== Mus musculus Maneal, Glycoprotein endo-alpha-1,2-mannosidase-like protein ==

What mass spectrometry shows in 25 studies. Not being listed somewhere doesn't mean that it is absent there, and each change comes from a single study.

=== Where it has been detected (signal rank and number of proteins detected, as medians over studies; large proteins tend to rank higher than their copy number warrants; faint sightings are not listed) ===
* primary neurons: rank 2100 of 9200 (1 study)
* cerebrospinal fluid: rank 1200 of 1900 (3 studies, 880 to 1200)
* cortical cultures (Mus musculus with Human alphaherpesvirus 1): rank 2000 of 4100 (1 study)
* Purkinje cells: rank 1700 of 2600 (1 study)
* hippocampus: rank 3400 of 7000 (2 studies, 2600 to 4300)
* forebrain excitatory neurons: rank 3000 of 4700 (1 study)
* cortical cultures: rank 2900 of 4200 (1 study)
* cortical neurons: rank 3800 of 7300 (2 studies, 2300 to 5400)
* neural retina: rank 3500 of 6200 (2 studies, 3500 to 3600)
* cerebellum: rank 3600 of 6000 (1 study)
* dorsal root ganglion: rank 4100 of 7900 (3 studies, 3700 to 5500)
* retina: rank 3800 of 6700 (4 studies, 2500 to 5200)
* brain: rank 4500 of 8100 (2 studies, 2400 to 6700)
* MIN6 cells: rank 4600 of 8300 (1 study)
* spinal cord stem cell cultures: rank 5000 of 7700 (1 study)
* hippocampal neurons: rank 5500 of 8000 (1 study)
* liver: rank 6700 of 11000 (1 study)
* kidney: rank 7400 of 11000 (1 study)